**PTRH1, Peptidyl-tRNA hydrolase in Homo sapiens [Q86Y79]**

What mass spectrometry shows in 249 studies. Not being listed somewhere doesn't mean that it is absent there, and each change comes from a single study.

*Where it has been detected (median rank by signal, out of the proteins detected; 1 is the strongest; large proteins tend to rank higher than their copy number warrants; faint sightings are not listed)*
  Hs 578T cells [#720 of 5500 (1 study)]
  jejunal mucosa [#1800 of 6400 (1 study)]
  iPSC-derived macrophages [#2400 of 9100 (1 study)]
  cultured cancer cells [#2400 of 8300 (1 study)]
  glioblastoma primary cells [#1600 of 3200 (1 study)]
  KM12 cells [#2400 of 6700 (1 study)]
  VL-17A cells [#2300 of 6100 (1 study)]
  prostate tumor orthograft (Homo sapiens with Mus musculus) [#1600 of 2700 (1 study)]
  OE33 cells [#2400 of 5500 (1 study)]
  HaCaT cells [#2900 of 8400 (3 studies, 2700 to 4400)]
  H4 cells [#2400 of 5100 (1 study)]
  breast tumor [#2300 of 4600 (1 study)]
  U-87 MG cells [#2900 of 7400 (3 studies, 2000 to 4200)]
  skin organoid epidermis [#2900 of 7100 (1 study)]
  intestinal epithelial cell monolayers [#2600 of 5500 (1 study)]
  N/TERT-1 keratinocytes [#2900 of 6900 (1 study)]
  H1299 cells [#3100 of 7500 (2 studies, 1900 to 4200)]
  BT-474 cells [#3200 of 8000 (2 studies, 3100 to 3300)]
  low-grade serous ovarian carcinoma cell lines [#2700 of 5500 (1 study)]
  RKO cells [#3100 of 7300 (3 studies, 2700 to 3500)]
  EBC-1 cells [#3100 of 7100 (1 study)]
  jejunal enteroids [#3100 of 6700 (1 study)]
  liver sinusoidal endothelial cells [#3100 of 6800 (1 study)]
  LGG275 astrocytoma cells [#2800 of 5300 (1 study)]
  OV231 cells [#3200 of 7200 (1 study)]
  MCF7 and T47D cells [#3300 of 7400 (1 study)]
  KM12C cells [#3200 of 6800 (1 study)]
  NCI-H1975 cells [#3400 of 7900 (1 study)]
  A549 cells [#3400 of 7700 (8 studies, middle half 2600 to 4900)]
  lung endothelial cells [#3600 of 8500 (1 study)]
  colorectal cancer organoids [#3100 of 6300 (2 studies, 2600 to 3600)]
  enteroids [#3100 of 6300 (1 study)]
  kidney endothelial cells [#3600 of 8500 (1 study)]
  PANC-1 cells [#3600 of 7800 (1 study)]
  glioma stem cells [#3400 of 7000 (1 study)]
  iPSC-derived cardiomyocytes [#3300 of 6400 (4 studies, 2300 to 4600)]
  LS180 cells [#4200 of 11000 (1 study)]
  SW1463 cells [#3800 of 8600 (1 study)]
  BLM cells [#3700 of 7700 (1 study)]
  HUVEC-CS cells [#3200 of 5900 (1 study)]
  brain endothelial cells [#3900 of 8500 (1 study)]
  coronary artery endothelial cells [#2900 of 4800 (2 studies, 2500 to 3300)]
  colon cancer cells [#3300 of 6100 (1 study)]
  aortic endothelial cells [#4000 of 8600 (1 study)]
  SK-OV-3 cells [#2800 of 4400 (2 studies, 2700 to 3000)]
  MEG-01 cells [#3700 of 7300 (2 studies, 2200 to 5200)]
  Caco-2 cells (Homo sapiens with Severe acute respiratory syndrome coronavirus 2) [#2900 of 4500 (1 study)]
  MM.1S cells [#3200 of 5400 (3 studies, 2800 to 5600)]
  temporal artery [#2800 of 4200 (1 study)]
  cardiac endothelial cells [#4000 of 8400 (1 study)]
  SK-MEL-2 cells [#3900 of 8000 (1 study)]
  D283 Med cells [#4200 of 9600 (1 study)]
  keratinocytes [#3100 of 4900 (1 study)]
  BE(2)-C cells [#3800 of 7400 (1 study)]
  heart left ventricle [#3200 of 5500 (1 study)]
  LNCaP cells [#3500 of 6400 (4 studies, 2300 to 4400)]
  CD4+ T cells [#3800 of 7700 (1 study)]
  endothelial colony forming cells [#4000 of 8300 (1 study)]
  adrenal gland [#3700 of 6900 (2 studies, 2500 to 4800)]
  blastocyst [#3300 of 5800 (1 study)]
  DLD-1 cells [#4200 of 8900 (3 studies, 2400 to 4800)]
  organotypic epidermis [#3600 of 6700 (1 study)]
  IMR-90 cells [#3800 of 7500 (1 study)]
  occipital artery [#2900 of 4200 (1 study)]
  hepatocytes [#3200 of 5100 (1 study)]
  renal proximal tubular epithelial cells [#3900 of 7500 (1 study)]
  SNU-C5 cells (Homo sapiens with Escherichia coli) [#4200 of 9100 (1 study)]
  jejunal enterocytes [#3500 of 6200 (1 study)]
  Jurkat cells [#3900 of 7500 (7 studies, 3100 to 5200)]
  SW480 cells [#3700 of 6900 (5 studies, 3200 to 4400)]
  blood outgrowth endothelial cells [#4100 of 8300 (1 study)]
  kidney tubulointerstitium [#3700 of 6800 (1 study)]
  renal proximal tubular epithelial cells (Homo sapiens with BK polyomavirus) [#3900 of 7500 (1 study)]
  SK-MEL-147 cells [#4000 of 8000 (1 study)]
  liver endothelial cells [#4200 of 8400 (1 study)]
  Caco-2 cells [#3100 of 4500 (1 study)]
  HCT116 cells [#3700 of 6500 (10 studies, middle half 3300 to 4000)]
  MDA-MB-231 cells [#4500 of 9300 (5 studies, 830 to 6200)]
  MCF10A cells [#4000 of 7400 (3 studies, 3700 to 5100)]
  SNU-C5 cells [#4100 of 8000 (1 study)]
  thoracic aorta [#3800 of 6800 (1 study)]
  22Rv1 cells [#3600 of 6100 (2 studies, 2900 to 4400)]
  KYSE-270 cells [#4200 of 8300 (1 study)]
  SW620 cells [#3800 of 6800 (1 study)]
  MCF-7 cells [#4000 of 7400 (11 studies, middle half 3600 to 4800)]
  prostate cancer cells [#4300 of 8400 (2 studies, 4200 to 4300)]
  SK-N-BE(2)-C cells [#3200 of 4700 (1 study)]
  A549 cells (Homo sapiens with Influenza A virus) [#4000 of 7300 (2 studies, 3400 to 4700)]
  RCC4 cells [#3800 of 6300 (1 study)]
  HepG2 cells [#4200 of 7800 (11 studies, middle half 3300 to 4700)]
  PEO1 cells [#3800 of 6300 (1 study)]
  fibroblasts [#4200 of 7600 (1 study)]
  MD55A3 cells [#4200 of 7700 (1 study)]
  HUVEC [#4400 of 8500 (3 studies, 3500 to 4400)]
  A549 cells (Homo sapiens with Influenza B virus) [#3500 of 5300 (1 study)]
  SCaBER cells [#3500 of 5400 (1 study)]
  LS1034 cells [#4300 of 7900 (1 study)]
  bronchial epithelial cells [#3600 of 5500 (1 study)]
  HFFF-TERT fibroblasts (Homo sapiens with Human betaherpesvirus 5) [#4300 of 7800 (1 study)]
  gastric cancer cell lines [#4200 of 7500 (1 study)]
  SK-N-BE(2) cells [#4300 of 7600 (1 study)]
  microglia [#4200 of 7200 (1 study)]
  left ventricle [#4000 of 6700 (2 studies, 3900 to 4100)]
  GP2d cells [#4000 of 6700 (1 study)]
  gingival fibroblasts (Homo sapiens with Human alphaherpesvirus 1) [#3500 of 5200 (1 study)]
  LNCaP AI cells [#4000 of 6700 (1 study)]
  EA.hy926 cells [#4400 of 7900 (2 studies, 3500 to 5300)]
  1321N1 cells [#5200 of 11000 (1 study)]
  A431 cells [#4400 of 8000 (2 studies, 4400 to 4500)]
  bronchial epithelial cells (Homo sapiens with Severe acute respiratory syndrome-related coronavirus) [#3700 of 5400 (1 study)]
  RPMI-8226 cells [#4000 of 6200 (2 studies, 3300 to 4600)]
  1BR3-hTERT cells [#4400 of 7400 (1 study)]
  K029A cells [#4100 of 6600 (1 study)]
  HT-29 cells [#4600 of 8300 (4 studies, 1700 to 5400)]
  cancer cell lines [#4300 of 6900 (2 studies, 4000 to 4500)]
  NCI-H2030 cells [#4600 of 7900 (1 study)]
  hepatic stellate cells [#4100 of 6400 (1 study)]
  KM12SM cells [#4200 of 6700 (1 study)]
  proximal tubular epithelial cells [#4100 of 6400 (1 study)]
  SUM159PT cells [#3900 of 5500 (1 study)]
  GAMG cells [#4500 of 7400 (1 study)]
  urothelial cells (Homo sapiens with BK polyomavirus) [#4600 of 7500 (1 study)]
  A-498 cells [#4500 of 7400 (1 study)]
  MIA PaCa-2 cells [#4400 of 6800 (3 studies, 4200 to 5500)]
  U2OS cells [#4600 of 7600 (5 studies, 2700 to 5700)]
  MV4-11 cells [#4900 of 8400 (2 studies, 4300 to 5500)]
  urothelial cells [#4600 of 7500 (1 study)]
  brain [#4200 of 6300 (1 study)]
  cancer-associated fibroblasts [#4300 of 6400 (1 study)]
  kidney cortex [#4200 of 6200 (1 study)]
  SK-MEL-28 cells [#5600 of 11000 (1 study)]
  HMC3 cells [#4800 of 8100 (2 studies, 4500 to 5100)]
  mobilized peripheral blood CD34+ cells [#4900 of 8300 (1 study)]
  HMy2.C1R cells [#4700 of 7700 (1 study)]
  HEK293T cells [#5000 of 8500 (7 studies, 3300 to 6700)]
  valve interstitial cells [#4700 of 7600 (1 study)]
  iPSC-derived astrocytes [#4500 of 6800 (2 studies, 4300 to 4700)]
  OV81.2 cells [#4600 of 7200 (1 study)]
  MEL202 R625G-DEG cells [#4900 of 7900 (1 study)]
  iPSC-derived neurons [#4900 of 8100 (3 studies, 4500 to 5600)]
  mesangial cells [#4600 of 6800 (1 study)]
  Huh7 cells [#4900 of 7800 (4 studies, 3800 to 7100)]
  HEK293 cells [#5000 of 8200 (5 studies, 2300 to 6700)]
  K562 cells [#4800 of 7500 (3 studies, 3900 to 5400)]
  H441 cells [#4900 of 7700 (2 studies, 4900 to 5000)]
  T47D cells [#4700 of 6900 (1 study)]
  fibroblasts (Homo sapiens with Human betaherpesvirus 5) [#4700 of 6900 (1 study)]
  NCI-H660 cells [#5500 of 9500 (1 study)]
  NCI-H929 cells [#5200 of 8500 (1 study)]
  prostate cancer organoids [#4800 of 7100 (1 study)]
  PC-3 cells [#5000 of 7500 (4 studies, 4600 to 5600)]
  A2780 cells [#4900 of 7300 (1 study)]
  cultured breast cell line [#4800 of 6900 (1 study)]
  LPS141 cells [#5300 of 8200 (1 study)]
  THP-1 macrophages (Homo sapiens with Vaccinia virus) [#5000 of 7200 (1 study)]
  induced neurons [#5200 of 7600 (1 study)]
  leukemic stem/progenitor cells [#5300 of 7800 (1 study)]
  MDA-MB-468 cells [#6300 of 11000 (1 study)]
  induced pluripotent stem cells [#5400 of 8000 (4 studies, 4700 to 6300)]
  SH-SY5Y cells [#5700 of 8900 (2 studies, 5600 to 5900)]
  PSN1 cells [#5800 of 8900 (1 study)]
  iPSC-derived dopaminergic neurons [#5800 of 8800 (1 study)]
  colorectal tumor [#6200 of 10000 (1 study)]
  Merkel cell carcinoma xenograft tumor (Homo sapiens with Mus musculus) [#6600 of 11000 (1 study)]

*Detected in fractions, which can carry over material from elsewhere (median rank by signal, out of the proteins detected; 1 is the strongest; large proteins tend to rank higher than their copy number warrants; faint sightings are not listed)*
  K562 cells, mitochondria [#380 of 3100 (1 study)]

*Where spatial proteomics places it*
  mitochondrion [MRC-5 cells, fibroblasts, U2OS cells, liver, SGBS adipocytes, THP-1 cells, A549 cells]

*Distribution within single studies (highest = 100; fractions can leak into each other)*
  SK-BR-3 cells 100, HCC1954 cells 100, HCC1937 cells 72, HCC70 cells 72, down to HCC1187 cells 42
  T47D cells 100, SUM149PT cells 77, HCC1143 cells 75, MCF7 cells 72, down to BT-20 cells 35
  HCC2157 cells 100, HCC1937 cells 83, SUM185PE cells 72, MDA-MB-468 cells 64, down to MDA-MB-453 cells 53
  G-361 cells 100, SH-4 cells 37, SK-MEL-3 cells 28, RPMI-7951 cells 27, down to A375 cells 10
  KYSE-270 cells 100, COR-L24 cells 34, TT cells 23, SU.86.86 cells 16
  CAL-33 cells 100, Jurkat cells 89, SK-N-AS cells 69, HEK293T cells 32
  HuH-1 cells 100, HepG2 cells 77, HuH-6 cells 46, PLC/PRF/5 cells 43, down to PH5CH hepatocytes 13
  Jurkat cells 100, NCI-H1975 cells 92, BLM cells 76, SK-MEL-2 cells 71, down to LPS141 cells 32
  LNCaP cells 100, RKO cells 46, MCF7 cells 28, GAMG cells 18, down to A549 cells 3
  HuH-1 cells 100, HepG2 cells 76, Huh-6 cells 46, PLC/PRF/5 cells 42, down to PH5CH cells 13

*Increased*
  dexamethasone (1 µM, 48 h) vs untreated, in human A549 lung adenocarcinoma cells: 2.6× (n=4)
  DZNep vs vehicle, mock-infected, in human A549-ACE2 cells: 1.9× (n=4)
  DZNep vs vehicle, SARS-CoV infected, in human A549-ACE2 cells: 1.5× (n=4)
  adrenocortical tumour vs normal adrenal tissue, in adrenal gland tissue from children: 1.8× (n=32)
  osteogenic induction for 14 days vs growth medium (day 0), control shRNA cells, in human ASC/TERT1 adipose-derived mesenchymal stem cells carrying a control shRNA vector: 2.5× (n=3)
  EBV infection (2 days) vs uninfected, in primary B cells isolated from human peripheral blood and cultured: 1.7× (n=3)
  EBV infection (4 days) vs uninfected, in primary B cells isolated from human peripheral blood and cultured: 1.7× (n=3)
  adipogenic differentiation (14 days) vs undifferentiated, in human bone marrow-derived mesenchymal stromal cells expanded in culture: quantified only in Adipocytes (n=5)
  colorectal cancer tumor vs adjacent normal tissue, in colon tissue from colorectal cancer patients: 1.7× (n=45)
  cortical organoids (BrainPhys medium) vs undifferentiated iPSCs, in 10-week cortical organoids differentiated from human induced pluripotent stem cells vs human induced pluripotent stem cells (UCLiOO017-A-1 line): quantified only in BrainPhys organoid (n=3)
  rosiglitazone vs solvent control, in adipocytes differentiated in culture from stromal vascular fraction cells of human subcutaneous adipose tissue: 3.2× (n=7)
  embryoid bodies vs iPSCs, in embryoid bodies differentiated from human hi12 iPSCs vs human hi12 induced pluripotent stem cells: 1.6× (n=3)
  invasive carcinoma vs FOXJ1-negative epithelium, in laser-microdissected epithelial cells from human fallopian tube lesions and high-grade serous carcinoma: 1.6× (n=6)
  venetoclax-azacitidine resistant subline vs parental, in human HL-60 acute myeloid leukemia cells: 2.3× (n=4)
  PHD2 and GSTP1 double knockout vs control, in human HT29 colorectal cancer cells: 1.5× (n=3)
  replicative senescent vs proliferative, in NP-40-insoluble fraction of human IMR90 lung fibroblasts: 1.6× (n=4)
  day 60 vs day 5 of maturation, wild type, in human iPSC-derived cardiomyocytes: 2.3× (n=3)
  day 60 vs day 5 of maturation, cTnC D65A mutant, in human iPSC-derived cardiomyocytes: 5.9× (n=3)
  day 17 of differentiation vs day 0, in human induced pluripotent stem cells differentiated into keratinocytes in culture: 1.6× (n=5)
  day 10 of neuronal differentiation vs undifferentiated iPSCs, in human KOLF2.1J iPSCs differentiated into neurons in culture: 1.8× (n=5)
  day 14 of neuronal differentiation vs undifferentiated iPSCs, in human KOLF2.1J iPSCs differentiated into neurons in culture: 1.7× (n=5)
  day 21 of neuronal differentiation vs undifferentiated iPSCs, in human KOLF2.1J iPSCs differentiated into neurons in culture: 2.2× (n=5)
  day 28 of neuronal differentiation vs undifferentiated iPSCs, in human KOLF2.1J iPSCs differentiated into neurons in culture: 1.8× (n=5)
  day 7 of differentiation vs day 0 iPSCs, in human Ff-I01 iPSCs differentiated into hepatocyte-like cells in 2D culture: 1.7× (n=3)
  day 9 of differentiation vs day 0 iPSCs, in human Ff-I01 iPSCs differentiated into hepatocyte-like cells in 2D culture: 1.6× (n=3)
  day 11 of differentiation vs day 0 iPSCs, in human Ff-I01 iPSCs differentiated into hepatocyte-like cells in 2D culture: 1.4× (n=3)
  day 13 of differentiation vs day 0 iPSCs, in human Ff-I01 iPSCs differentiated into hepatocyte-like cells in 2D culture: 1.8× (n=3); this study has 2 more such comparisons
  apical-out suspension culture vs Matrigel culture, both in differentiation medium for 6 days, in human jejunal enteroids derived from adult stem cells: 4× (n=4)
  LNCaP prostate cancer cells vs benign RWPE-1 cells, both in MEM, in human LNCaP prostate cancer cells vs human RWPE-1 benign prostate epithelial cells: 2.1× (n=3)
  doxycycline-induced CDS2 knockout vs DMSO vehicle, in human OMM2.5 uveal melanoma cells expressing Cas9 with a doxycycline-inducible CDS2 sgRNA: 1.3× (n=3)
  day 59 duct-like organoids vs day 13 pancreatic progenitors, in pancreatic cells differentiated in vitro from human embryonic stem cell line HUES8: 1.9× (n=3)
  5 uM brequinar (24 h) vs DMSO, in human PaTu-8988T pancreatic cancer cells: 1.6× (n=3)
  β-boswellic acid (50 µM, 48 h) vs untreated, in human PC-3 prostate cancer cells: 1.6× (n=3)
  differentiated vs undifferentiated, wild type, in human SH-SY5Y neuroblastoma cells: 2.1× (n=3)
  FT671 vs DMSO, undifferentiated, in human SH-SY5Y neuroblastoma cells: 2.4× (n=3)
  retinoic acid in 10% FBS for 6 days vs undifferentiated, in human SH-SY5Y neuroblastoma cells: 3.8× (n=3)
  retinoic acid then retinoic acid plus TPA in 10% FBS for 6 days vs undifferentiated, in human SH-SY5Y neuroblastoma cells: 3.9× (n=3)
  retinoic acid then retinoic acid plus TPA in 3% FBS for 6 days vs undifferentiated, in human SH-SY5Y neuroblastoma cells: 2.8× (n=3)
  differentiation for 10 days vs undifferentiated, wild type, in human SH-SY5Y neuroblastoma cells: 1.5× (n=3)
  temozolomide for 6 days vs untreated, in human U251 glioblastoma cells under continuous temozolomide treatment: 1.6× (n=5)
  TBXT-inhibiting DARPin D4 vs control DARPin E3_5, both with non-targeting sgRNA, in human UM-Chor1 chordoma cells expressing Cas9: 1.9× (n=3)
  TBXT-inhibiting DARPin D4 vs control DARPin E3_5, both with IGFBP3 knockout, in human UM-Chor1 chordoma cells expressing Cas9: 1.6× (n=3)
  etoposide-resistant WERI-ETOR vs parental WERI-RB1, in human WERI-RB1 retinoblastoma cells: 1.7× (n=5)

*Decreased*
  PeS-9 (4 µM, 48 h) vs DMSO vehicle, in human 22Rv1 prostate cancer cells: 1.6× (n=3)
  TGS1 knockdown vs control shRNA, in human acute myeloid leukaemia cells: 1.6× (n=3)
  3D culture vs 2D culture, in human C3A hepatocellular carcinoma cells: 2.7× (n=3)
  GC7 vs untreated, in human DU145 prostate cancer cells: quantified only in DU145 control (n=3)
  hypoxia (1% O2, 1 week) vs normoxia (21% O2), in human HEK293 wild-type cells: 1.8× (n=3)
  chronic heat stress 39 °C for 1 day vs 37 °C, wild type, in human HEK293T cells: 2.3× (n=3)
  chronic heat stress 39 °C for 1 day vs 37 °C, Hsp90α knockout, in human HEK293T cells: 2.9× (n=3)
  chronic heat stress 39 °C for 4 days vs 37 °C, Hsp90α knockout, in human HEK293T cells: 2× (n=3)
  chronic heat stress 39 °C for 1 day vs 37 °C, Hsp90β knockout, in human HEK293T cells: 2.1× (n=3)
  chronic BRAF-inhibitor resistant vs parental, both DMSO-treated, in human K029A melanoma cells: 2.4× (n=3)
  CDS2 knockout vs control sgRNA, in human K562 leukemia cells: 2.4× (n=4)
  ATP6V1E1 knockdown vs non-targeting control, in lysosomes isolated by Lyso-IP from human K562 CRISPRi cells (total lysosomal extract): 2.1× (n=3)
  day 15 of differentiation vs day 0, wild type, in human LUHMES cells differentiated towards neurons in culture: 2× (n=3)
  long-term estrogen-deprived (LTED) vs parental, both serum-starved and unstimulated, in human MCF7 breast cancer cells: 1.8× (n=3)
  long-term estrogen-deprived (LTED) cells in their own estrogen-free medium vs parental cells in normal medium, in human MCF7 breast cancer cells: 1.7× (n=3)
  long-term estrogen deprivation vs parental regular medium, in human MCF7 breast cancer cells: 2× (n=3)
  JNJ-64619178 plus indisulam (96 h) vs DMSO, in human PSN1 pancreatic cancer cells: 1.5× (n=8)
  palbociclib alone (enlarged) vs palbociclib plus Torin1 for 6 days, in human RPE1 cells arrested in G1 with palbociclib: 1.4× (n=3)
  10 µM TBBPA vs DMSO (8 days), in in vitro differentiated human SGBS adipocytes: 1.5× (n=4)
  500 nM decitabine vs untreated, in human SKOV3-IP1 ovarian cancer cells: quantified only in control (n=3)
  hypoxia vs normoxia, both at pH 7.4, in human SW1222 colorectal cancer cells: 2.3× (n=3)
  hypoxia vs normoxia, both at pH 6.4, in human SW1222 colorectal cancer cells: 1.9× (n=3)

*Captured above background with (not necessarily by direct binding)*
  unmodified AMANZI A RNA pull-down vs sense control RNA pull-down, in RNA pull-downs from nuclear extract of human cultured cells: quantified only in AMANZI A unmodified (n=3)
  AMANZI G RNA pull-down vs sense control RNA pull-down, in RNA pull-downs from nuclear extract of human cultured cells: quantified only in AMANZI G (n=3)
  AMP-Rlig1 pull-down vs bead control, unstressed cells, in pull-downs with recombinant AMP-Rlig1 from lysates of human HEK293 Rlig1-knockout cells vs pull-downs with beads alone from lysates of human HEK293 Rlig1-knockout cells: 13× (n=3)
  GlcNAz labeling vs no GlcNAz, in GlcNAz click-chemistry pull-downs from human HEK293T cells: 6.3× (n=3)
  GPER1-APEX2 with estradiol vs APEX2-NES control, in streptavidin pull-downs of biotinylated proteins from human HEK293T cells transiently expressing APEX2 fusion proteins: 4.9× (n=3)
  Af1521 beads vs empty beads, with macrodomain 1 mutant PARP14 expressed, in Af1521 macrodomain pull-downs from human HEK293T cells expressing YFP-PARP14 vs empty control-bead pull-downs from human HEK293T cells expressing YFP-PARP14: 2.6× (n=5, technical repeats)
  EV RNA-tagged pull-down vs control, 3 h co-incubation, in RNA-binding protein pull-downs from human Jurkat T cells co-incubated with EVs from RBE cells: quantified only in EV RNA 3 h (n=3)
  EV RNA-tagged pull-down vs control, 5 h co-incubation, in RNA-binding protein pull-downs from human Jurkat T cells co-incubated with EVs from RBE cells: quantified only in EV RNA 5 h (n=3)
  TRIM24 pull-down vs IgG, in RIME pull-downs from human MCF-7 cells: quantified only in MCF-7 TRIM24 (n=4)

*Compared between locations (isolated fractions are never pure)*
  nucleus vs cytosol, resting cells, in Homo sapiens CD4+ T cells: 6.5× higher (n=3)
  membrane/organelle fraction vs cytosol, resting cells, in Homo sapiens CD4+ T cells: 6.5× higher (n=3)
  nuclear vs cytoplasmic fraction, mock-infected, in Homo sapiens foreskin fibroblasts: 4.5× higher (n=3)
  HepG2 cells vs PH5CH hepatocytes, in Homo sapiens: 5.7× higher (n=3)
  HLE cells vs PH5CH hepatocytes, in Homo sapiens: 2.2× higher (n=3)
  MoVes vs small EVs, in extracellular vesicles from human MDA-MB-231 breast cancer cells: 7.9× higher (n=3)
  PC3 vs 22RV1 cells, both vehicle controls in full medium, in Homo sapiens: 3.1× lower (n=2)